# Aqp3 – Aquaporin-3 in Mus musculus

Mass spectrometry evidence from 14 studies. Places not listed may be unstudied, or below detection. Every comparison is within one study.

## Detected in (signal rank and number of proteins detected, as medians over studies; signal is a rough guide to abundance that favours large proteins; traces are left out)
cornea [no. 210 of 880 (1 study)]
cornea (Mus musculus with Homo sapiens) [no. 220 of 830 (1 study)]
paw skin [no. 2300 of 6900 (2 studies, 1500 to 3100)]
kidney [no. 2700 of 6600 (7 studies, 980 to 4100)]
stomach [no. 3200 of 8000 (2 studies, 2600 to 3900)]
skin [no. 3200 of 5500 (2 studies, 1600 to 4900)]
embryonic stem cells [no. 4400 of 7700 (2 studies, 3700 to 5000)]

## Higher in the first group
4 weeks vs 1 week of age, in kidney of C57BL/6J mice: 2.1-fold (n=10)
imiquimod with vehicle gel vs vehicle gel only, in back skin of adult mice: 2.5-fold (n=6)

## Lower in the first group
48 h of epiblast-like cell induction vs untreated, in mouse embryonic stem cells (E14TG2a) differentiated towards epiblast-like cells: quantified only in 0 min (n=4)
72 h of epiblast-like cell induction vs untreated, in mouse embryonic stem cells (E14TG2a) differentiated towards epiblast-like cells: quantified only in 0 min (n=4)
unilateral ureteral obstruction vs sham operation, in kidney of adult mice: quantified only in Sham (n=5)
liver-specific Uox knockout vs control, in kidney of mice with hepatocyte-specific Uox deletion and control mice: 1.6-fold (n=6)